**Proteome of human BT-549 triple-negative breast cancer cells compared with MCF-10A breast epithelial cells (1 to 228 of 1830)**

Whole-cell lysates of the triple-negative, mesenchymal-like breast cancer line BT-549 were compared with the non-tumorigenic mammary epithelial line MCF-10A. The two lines come from different donors and are normally grown in different media, with MCF-10A requiring growth supplements such as EGF, insulin and hydrocortisone, so the comparison reflects two distinct cell lines rather than a single controlled perturbation.

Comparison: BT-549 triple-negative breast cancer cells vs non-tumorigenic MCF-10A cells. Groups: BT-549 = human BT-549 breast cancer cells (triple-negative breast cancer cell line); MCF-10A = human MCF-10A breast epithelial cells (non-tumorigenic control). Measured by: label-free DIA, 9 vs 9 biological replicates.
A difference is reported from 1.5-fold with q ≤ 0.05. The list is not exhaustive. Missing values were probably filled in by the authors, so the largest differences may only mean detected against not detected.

Of 3428 proteins compared, 969 were higher and 861 lower in “BT-549” than in “MCF-10A”.

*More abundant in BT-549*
Heme oxygenase 1 (HMOX1); 120x, 9/9 agree, q=3e-17
Carbonyl reductase [NADPH] 3 (CBR3); 120x, 9/9 agree, q=5e-15
Heparanase (HPSE); 120x, 9/9 agree, q=3e-16
Annexin A6 (ANXA6); 120x, 9/9 agree, q=4e-15
Collagen alpha-1(I) chain (COL1A1); 98x, 9/9 agree, q=6e-18
Thy-1 membrane glycoprotein (THY1); 91x, 9/9 agree, q=1e-15
KN motif and ankyrin repeat domain-containing protein 2 (KANK2); 90x, 9/9 agree, q=4e-08
Transforming growth factor beta-1-induced transcript 1 protein (TGFB1I1); 89x, 9/9 agree, q=1e-13
Collagen alpha-1(XII) chain (COL12A1); 82x, 9/9 agree, q=4e-11
Microtubule-associated protein 1B (MAP1B); 80x, 9/9 agree, q=3e-16
Reticulocalbin-3 (RCN3); 77x, 9/9 agree, q=4e-18
Discoidin domain-containing receptor 2 (DDR2); 67x, 9/9 agree, q=9e-15
Ubiquitin-like protein ISG15 (ISG15); 65x, 9/9 agree, q=4e-15
45 kDa calcium-binding protein (SDF4); 64x, 9/9 agree, q=2e-15
Heat shock-related 70 kDa protein 2 (HSPA2); 64x, 9/9 agree, q=2e-14
E3 ubiquitin-protein ligase Midline-1 (MID1); 55x, 9/9 agree, q=1e-12
Complement C4-A (C4A/C4B); 53x, 9/9 agree, q=4e-14
Motile sperm domain-containing protein 1 (MOSPD1); 53x, 9/9 agree, q=5e-16
EGF-like repeat and discoidin I-like domain-containing protein 3 (EDIL3); 53x, 9/9 agree, q=6e-17
Cyclin-dependent kinase inhibitor 2A (CDKN2A); 52x, 9/9 agree, q=8e-14
Antiviral innate immune response effector IFIT1 (IFIT1); 48x, 9/9 agree, q=8e-13
Gap junction alpha-1 protein (GJA1); 47x, 9/9 agree, q=2e-13
Follistatin-related protein 1 (FSTL1); 45x, 9/9 agree, q=3e-12
Putative hydrolase DDAH2 (DDAH2); 44x, 9/9 agree, q=3e-15
SPARC (SPARC); 44x, 9/9 agree, q=1e-12
Bifunctional UDP-N-acetylglucosamine 2-epimerase/N-acetylmannosamine kinase (GNE); 40x, 9/9 agree, q=4e-14
Alpha-internexin (INA); 39x, 9/9 agree, q=3e-06
S-methyl-5'-thioadenosine phosphorylase (MTAP); 38x, 9/9 agree, q=5e-12
Inositol-3-phosphate synthase 1 (ISYNA1); 37x, 9/9 agree, q=4e-12
MARCKS-related protein (MARCKSL1); 36x, 9/9 agree, q=3e-18
Anillin (ANLN); 35x, 9/9 agree, q=8e-14
Collagen alpha-2(V) chain (COL5A2); 35x, 9/9 agree, q=7e-16
Rho GTPase-activating protein 17 (ARHGAP17); 34x, 9/9 agree, q=1e-07
Protein-lysine 6-oxidase (LOX); 32x, 9/9 agree, q=6e-14
Peptidyl-prolyl cis-trans isomerase FKBP11 (FKBP11); 31x, 9/9 agree, q=8e-12
Protein kinase C alpha type (PRKCA); 31x, 9/9 agree, q=1e-14
Lysyl oxidase homolog 2 (LOXL2); 31x, 9/9 agree, q=1e-13
Lymphokine-activated killer T-cell-originated protein kinase (PBK); 30x, 9/9 agree, q=1e-09
Retinoic acid-induced protein 3 (GPRC5A); 30x, 9/9 agree, q=3e-11
Spondin-2 (SPON2); 29x, 9/9 agree, q=1e-16
CCN family member 2 (CCN2); 28x, 9/9 agree, q=3e-12
Apolipoprotein E (APOE); 28x, 9/9 agree, q=8e-14
CD70 antigen (CD70); 28x, 9/9 agree, q=2e-14
Collagen alpha-1(XV) chain (COL15A1); 28x, 9/9 agree, q=1e-13
Erbin (ERBIN); 28x, 9/9 agree, q=1e-09
Melanoma-associated antigen D2 (MAGED2); 28x, 9/9 agree, q=2e-09
Guanylate-binding protein 1 (GBP1); 27x, 9/9 agree, q=4e-13
Collagen alpha-1(III) chain (COL3A1); 26x, 9/9 agree, q=9e-15
Calcium/calmodulin-dependent protein kinase type IV (CAMK4); 26x, 9/9 agree, q=5e-13
Deubiquitinase OTUD6B (OTUD6B); 26x, 9/9 agree, q=1e-09
Sorting nexin-18 (SNX18); 25x, 9/9 agree, q=2e-12
Cell surface glycoprotein MUC18 (MCAM); 25x, 9/9 agree, q=1e-12
Galactokinase (GALK1); 25x, 9/9 agree, q=2e-14
Midkine (MDK); 24x, 9/9 agree, q=6e-14
Integral membrane protein 2B (ITM2B); 24x, 9/9 agree, q=3e-14
Coiled-coil domain-containing protein 9 (CCDC9); 23x, 9/9 agree, q=2e-11
Kinesin-like protein KIF11 (KIF11); 21x, 9/9 agree, q=7e-11
Alpha-mannosidase 2 (MAN2A1); 21x, 9/9 agree, q=3e-11
Tyrosine-protein kinase JAK1 (JAK1); 21x, 9/9 agree, q=2e-13
Glutathione S-transferase Mu 3 (GSTM3); 21x, 9/9 agree, q=6e-12
Interferon-induced GTP-binding protein Mx1 (MX1); 21x, 9/9 agree, q=6e-13
Histone-lysine N-methyltransferase EHMT1 (EHMT1); 21x, 9/9 agree, q=2e-13
Neural cell adhesion molecule 1 (NCAM1); 21x, 9/9 agree, q=3e-11
Ubiquitin conjugation factor E4 B (UBE4B); 21x, 9/9 agree, q=3e-10
Fibronectin type III domain-containing protein 3B (FNDC3B); 20x, 9/9 agree, q=1e-05
Transgelin (TAGLN); 20x, 9/9 agree, q=2e-11
Signal transducing adapter molecule 1 (STAM); 20x, 9/9 agree, q=3e-14
Antiviral innate immune response receptor RIG-I (RIGI); 19x, 9/9 agree, q=3e-13
Ras-related GTP-binding protein A (RRAGA); 19x, 9/9 agree, q=8e-08
Protein-glutamine gamma-glutamyltransferase 2 (TGM2); 19x, 9/9 agree, q=1e-13
FUN14 domain-containing protein 2 (FUNDC2); 19x, 9/9 agree, q=1e-07
Inositol polyphosphate 5-phosphatase OCRL (OCRL); 19x, 9/9 agree, q=6e-08
tRNA (guanine(6)-N(2))-methyltransferase THUMP3 (THUMPD3); 19x, 9/9 agree, q=5e-12
Cadherin-2 (CDH2); 18x, 9/9 agree, q=1e-11
Golgi membrane protein 1 (GOLM1); 18x, 9/9 agree, q=1e-07
Epsin-1 (EPN1); 18x, 9/9 agree, q=9e-09
Neuronal calcium sensor 1 (NCS1); 17x, 9/9 agree, q=5e-11
ETS domain-containing transcription factor ERF (ERF); 17x, 9/9 agree, q=1e-11
Anthrax toxin receptor 2 (ANTXR2); 17x, 9/9 agree, q=2e-05
Mth938 domain-containing protein (AAMDC); 17x, 8/9 agree, q=6e-06
Small glutamine-rich tetratricopeptide repeat-containing protein beta (SGTB); 17x, 9/9 agree, q=4e-09
Four and a half LIM domains protein 1 (FHL1); 16x, 9/9 agree, q=3e-17
Breast cancer anti-estrogen resistance protein 1 (BCAR1); 16x, 9/9 agree, q=2e-09
Diphosphoinositol polyphosphate phosphohydrolase 1 (NUDT3); 16x, 9/9 agree, q=5e-07
Nucleobindin-2 (NUCB2); 16x, 9/9 agree, q=3e-06
Laminin subunit gamma-1 (LAMC1); 15x, 9/9 agree, q=4e-18
Ankyrin-1 (ANK1); 15x, 9/9 agree, q=1e-13
Creatine kinase B-type (CKB); 15x, 9/9 agree, q=3e-12
Fibulin-2 (FBLN2); 15x, 9/9 agree, q=7e-13
Protein Niban 1 (NIBAN1); 14x, 9/9 agree, q=2e-12
Serine/threonine-protein kinase 3 (STK3); 14x, 9/9 agree, q=4e-09
Leydig cell tumor 10 kDa protein homolog (C19orf53); 14x, 9/9 agree, q=7e-07
5'-3' exonuclease PLD3 (PLD3); 14x, 9/9 agree, q=1e-18
Stromal membrane-associated protein 2 (SMAP2); 14x, 9/9 agree, q=5e-06
Pleckstrin homology domain-containing family F member 1 (PLEKHF1); 14x, 9/9 agree, q=1e-10
Negative elongation factor A (NELFA); 14x, 9/9 agree, q=2e-12
Fibroblast growth factor 2 (FGF2); 14x, 9/9 agree, q=9e-10
Matrix metalloproteinase-14 (MMP14); 14x, 9/9 agree, q=2e-06
Tax1-binding protein 1 (TAX1BP1); 13x, 9/9 agree, q=2e-10
Intercellular adhesion molecule 1 (ICAM1); 13x, 9/9 agree, q=2e-13
N(6)-adenosine-methyltransferase catalytic subunit METTL3 (METTL3); 13x, 9/9 agree, q=7e-05
Metal cation symporter ZIP14 (SLC39A14); 13x, 9/9 agree, q=1e-10
Paralemmin-1 (PALM); 13x, 9/9 agree, q=4e-11
Thrombospondin-3 (THBS3); 13x, 9/9 agree, q=1e-12
Myeloid-associated differentiation marker (MYADM); 13x, 9/9 agree, q=1e-10
Glucocorticoid receptor (NR3C1); 12x, 9/9 agree, q=7e-13
3'-5' exoribonuclease HELZ2 (HELZ2); 12x, 9/9 agree, q=4e-10
NF-kappa-B-repressing factor (NKRF); 12x, 9/9 agree, q=6e-11
Syntaxin-10 (STX10); 12x, 9/9 agree, q=2e-10
Interferon-induced 35 kDa protein (IFI35); 12x, 9/9 agree, q=1e-10
Ubiquitin-conjugating enzyme E2 R2 (UBE2R2); 12x, 9/9 agree, q=0.0006
Peptidyl-prolyl cis-trans isomerase NIMA-interacting 1 (PIN1); 12x, 9/9 agree, q=9e-05
Rho guanine nucleotide exchange factor 7 (ARHGEF7); 12x, 9/9 agree, q=3e-06
Ras-related protein Rab-31 (RAB31); 12x, 9/9 agree, q=1e-08

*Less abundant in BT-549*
Protein S100-A2 (S100A2); 5200x, 9/9 agree, q=6e-21
Serpin B5 (SERPINB5); 3000x, 9/9 agree, q=5e-18
Protein S100-A8 (S100A8); 1600x, 9/9 agree, q=1e-17
Protein S100-A9 (S100A9); 1200x, 9/9 agree, q=9e-20
14-3-3 protein sigma (SFN); 590x, 9/9 agree, q=2e-17
Protein S100-A16 (S100A16); 550x, 9/9 agree, q=3e-17
Keratin, type II cytoskeletal 7 (KRT7); 460x, 9/9 agree, q=4e-18
Desmoplakin (DSP); 410x, 9/9 agree, q=5e-18
Protein S100-A14 (S100A14); 320x, 9/9 agree, q=3e-19
Microsomal glutathione S-transferase 1 (MGST1); 250x, 9/9 agree, q=1e-16
Annexin A8 (ANXA8); 240x, 9/9 agree, q=1e-17
Keratin, type II cytoskeletal 8 (KRT8); 220x, 9/9 agree, q=3e-10
Keratin, type I cytoskeletal 18 (KRT18); 200x, 9/9 agree, q=7e-09
Laminin subunit beta-3 (LAMB3); 190x, 9/9 agree, q=1e-16
Desmoglein-2 (DSG2); 180x, 9/9 agree, q=9e-19
Integrin beta-4 (ITGB4); 180x, 9/9 agree, q=1e-18
Peptidyl-prolyl cis-trans isomerase FKBP5 (FKBP5); 170x, 9/9 agree, q=7e-16
Dipeptidyl peptidase 1 (CTSC); 170x, 9/9 agree, q=2e-15
Laminin subunit alpha-3 (LAMA3); 150x, 9/9 agree, q=9e-15
Creatine kinase U-type, mitochondrial (CKMT1A); 120x, 9/9 agree, q=2e-14
Carboxymethylenebutenolidase homolog (CMBL); 110x, 9/9 agree, q=9e-16
Protein S100-A4 (S100A4); 110x, 9/9 agree, q=1e-14
Annexin A3 (ANXA3); 110x, 9/9 agree, q=2e-15
Plakophilin-3 (PKP3); 110x, 9/9 agree, q=3e-14
Protein NDRG1 (NDRG1); 99x, 9/9 agree, q=4e-18
Desmoglein-3 (DSG3); 98x, 9/9 agree, q=6e-19
D-beta-hydroxybutyrate dehydrogenase, mitochondrial (BDH1); 97x, 9/9 agree, q=4e-16
Plakophilin-2 (PKP2); 96x, 9/9 agree, q=5e-16
Short/branched chain specific acyl-CoA dehydrogenase, mitochondrial (ACADSB); 92x, 9/9 agree, q=5e-15
Epidermal growth factor receptor kinase substrate 8-like protein 2 (EPS8L2); 90x, 9/9 agree, q=2e-15
PDZ and LIM domain protein 4 (PDLIM4); 84x, 9/9 agree, q=3e-16
Carbonic anhydrase 2 (CA2); 82x, 9/9 agree, q=5e-13
Tripartite motif-containing protein 29 (TRIM29); 81x, 9/9 agree, q=6e-17
Ribosomal protein eL22-like (RPL22L1); 79x, 9/9 agree, q=6e-16
Aldo-keto reductase family 1 member C3 (AKR1C3); 78x, 9/9 agree, q=7e-18
Peroxiredoxin-like 2A (PRXL2A); 76x, 9/9 agree, q=8e-15
Laminin subunit gamma-2 (LAMC2); 71x, 9/9 agree, q=1e-14
Dipeptidyl peptidase 2 (DPP7); 69x, 9/9 agree, q=1e-07
(3R)-3-hydroxyacyl-CoA dehydrogenase (HSD17B8); 66x, 9/9 agree, q=3e-14
Integrin alpha-6 (ITGA6); 65x, 9/9 agree, q=5e-15
Junctional adhesion molecule A (F11R); 61x, 9/9 agree, q=1e-16
Interferon regulatory factor 6 (IRF6); 60x, 9/9 agree, q=7e-13
Acetyl-coenzyme A synthetase, cytoplasmic (ACSS2); 58x, 9/9 agree, q=1e-11
Quinone oxidoreductase PIG3 (TP53I3); 56x, 9/9 agree, q=1e-12
OCIA domain-containing protein 2 (OCIAD2); 53x, 9/9 agree, q=5e-15
Periplakin (PPL); 53x, 9/9 agree, q=8e-14
High mobility group nucleosome-binding domain-containing protein 5 (HMGN5); 52x, 9/9 agree, q=5e-16
Dehydrogenase/reductase SDR family member 7 (DHRS7); 51x, 9/9 agree, q=3e-09
Caveolae-associated protein 2 (CAVIN2); 50x, 9/9 agree, q=3e-13
NADPH:adrenodoxin oxidoreductase, mitochondrial (FDXR); 49x, 9/9 agree, q=3e-15
Ladinin-1 (LAD1); 45x, 9/9 agree, q=3e-17
Tyrosine--tRNA ligase, mitochondrial (YARS2); 43x, 9/9 agree, q=7e-14
Inositol 1,4,5-trisphosphate-gated calcium channel ITPR3 (ITPR3); 42x, 9/9 agree, q=6e-12
Monocarboxylate transporter 4 (SLC16A3); 42x, 9/9 agree, q=2e-13
Interleukin-18 (IL18); 41x, 9/9 agree, q=2e-15
Rho GDP-dissociation inhibitor 2 (ARHGDIB); 41x, 9/9 agree, q=4e-12
Lipopolysaccharide-responsive and beige-like anchor protein (LRBA); 38x, 9/9 agree, q=1e-10
Tensin-4 (TNS4); 38x, 9/9 agree, q=7e-15
Beta-galactosidase (GLB1); 38x, 9/9 agree, q=2e-11
Thiol S-methyltransferase TMT1A (TMT1A); 37x, 9/9 agree, q=1e-17
Persulfide dioxygenase ETHE1, mitochondrial (ETHE1); 36x, 9/9 agree, q=9e-11
Cocaine esterase (CES2); 36x, 9/9 agree, q=3e-14
Visinin-like protein 1 (VSNL1); 35x, 9/9 agree, q=1e-15
Sideroflexin-3 (SFXN3); 35x, 9/9 agree, q=4e-13
Glutamine synthetase (GLUL); 35x, 9/9 agree, q=2e-14
Putative phospholipase B-like 2 (PLBD2); 34x, 9/9 agree, q=2e-12
Collagen alpha-1(XVII) chain (COL17A1); 33x, 9/9 agree, q=4e-12
Fibronectin type-III domain-containing protein 3A (FNDC3A); 32x, 9/9 agree, q=5e-15
Diacylglycerol kinase alpha (DGKA); 31x, 9/9 agree, q=2e-14
Ras-related C3 botulinum toxin substrate 2 (RAC2); 30x, 9/9 agree, q=1e-13
Echinoderm microtubule-associated protein-like 2 (EML2); 30x, 9/9 agree, q=4e-16
Specifically androgen-regulated gene protein (SARG); 30x, 9/9 agree, q=7e-12
Xaa-Pro aminopeptidase 3 (XPNPEP3); 29x, 7/9 agree, q=0.01
Polyunsaturated fatty acid lipoxygenase ALOX15B (ALOX15B); 28x, 9/9 agree, q=7e-13
Peptidyl-prolyl cis-trans isomerase D (PPID); 28x, 9/9 agree, q=1e-06
Beta/gamma crystallin domain-containing protein 1 (CRYBG1); 28x, 9/9 agree, q=3e-10
Adipogenesis regulatory factor (ADIRF); 28x, 9/9 agree, q=1e-13
Sulfide:quinone oxidoreductase, mitochondrial (SQOR); 26x, 9/9 agree, q=1e-18
Acetoacetyl-CoA synthetase (AACS); 26x, 9/9 agree, q=2e-11
SWI/SNF-related matrix-associated actin-dependent regulator of chromatin subfamily E member 1 (SMARCE1); 26x, 9/9 agree, q=1e-11
Kunitz-type protease inhibitor 2 (SPINT2); 26x, 9/9 agree, q=4e-12
MTOR-associated protein MEAK7 (MEAK7); 25x, 9/9 agree, q=1e-06
Epiplakin (EPPK1); 25x, 9/9 agree, q=1e-11
Lysophospholipase-like protein 1 (LYPLAL1); 24x, 9/9 agree, q=1e-07
Endonuclease domain-containing 1 protein (ENDOD1); 24x, 9/9 agree, q=4e-14
Zinc finger protein 185 (ZNF185); 24x, 9/9 agree, q=7e-13
Dehydrogenase/reductase SDR family member 4 (DHRS4); 24x, 8/9 agree, q=0.0004
MICOS complex subunit MIC27 (APOOL); 23x, 9/9 agree, q=2e-13
Galectin-3-binding protein (LGALS3BP); 21x, 9/9 agree, q=5e-14
Sodium/potassium-transporting ATPase subunit beta-1 (ATP1B1); 21x, 9/9 agree, q=3e-14
Testin (TES); 21x, 9/9 agree, q=4e-11
NADH dehydrogenase [ubiquinone] flavoprotein 3, mitochondrial (NDUFV3); 21x, 9/9 agree, q=5e-13
Aldo-keto reductase family 1 member C2 (AKR1C2); 20x, 9/9 agree, q=4e-13
UDP-glucose 4-epimerase (GALE); 19x, 9/9 agree, q=8e-09
Ganglioside GM2 activator (GM2A); 18x, 9/9 agree, q=6e-17
Methylmalonate-semialdehyde/malonate-semialdehyde dehydrogenase [acylating], mitochondrial (ALDH6A1); 18x, 9/9 agree, q=8e-11
Amine oxidase [flavin-containing] A (MAOA); 18x, 9/9 agree, q=2e-12
Programmed cell death protein 4 (PDCD4); 18x, 9/9 agree, q=1e-16
Dihydropyrimidinase-related protein 3 (DPYSL3); 18x, 9/9 agree, q=2e-10
Ubiquinone biosynthesis protein COQ9, mitochondrial (COQ9); 17x, 9/9 agree, q=1e-07
Palmitoyl-protein thioesterase 1 (PPT1); 17x, 9/9 agree, q=4e-10
Prostaglandin F2 receptor negative regulator (PTGFRN); 17x, 9/9 agree, q=1e-10
Nicotinate phosphoribosyltransferase (NAPRT); 17x, 9/9 agree, q=6e-07
Lysosomal protective protein (CTSA); 17x, 9/9 agree, q=2e-05
Caspase-1 (CASP1); 16x, 9/9 agree, q=2e-12
Protein phosphatase PTC7 homolog (PPTC7); 16x, 9/9 agree, q=6e-11
Geranylgeranyl transferase type-2 subunit alpha (RABGGTA); 16x, 9/9 agree, q=3e-07
Malonate--CoA ligase ACSF3, mitochondrial (ACSF3); 15x, 9/9 agree, q=3e-08
Oxygen-dependent coproporphyrinogen-III oxidase, mitochondrial (CPOX); 15x, 9/9 agree, q=3e-09
Lipoamide acyltransferase component of branched-chain alpha-keto acid dehydrogenase complex, mitochondrial (DBT); 15x, 9/9 agree, q=2e-05
Progranulin (GRN); 14x, 9/9 agree, q=3e-15
Long-chain-fatty-acid--CoA ligase 1 (ACSL1); 14x, 9/9 agree, q=6e-16
All-trans-retinol 13,14-reductase (RETSAT); 14x, 9/9 agree, q=4e-09
Iron-sulfur cluster assembly enzyme ISCU (ISCU); 13x, 9/9 agree, q=2e-10

Proteins lower in BT-549 are dominated by epithelial adhesion machinery (desmoplakin, desmogleins, plakophilins, integrin beta-4, laminin-332 chains) and keratins 7, 8 and 18, whereas collagens, SPARC, THY1 and DDR2 are higher, a pattern typical of a mesenchymal phenotype. The rise in p16 (CDKN2A) fits BT-549 lacking RB1 while MCF-10A carries a CDKN2A deletion. The drop in FKBP5, a glucocorticoid-induced gene, may partly reflect hydrocortisone in the usual MCF-10A medium. The nine replicates per line are three independent pellets, each analysed three times.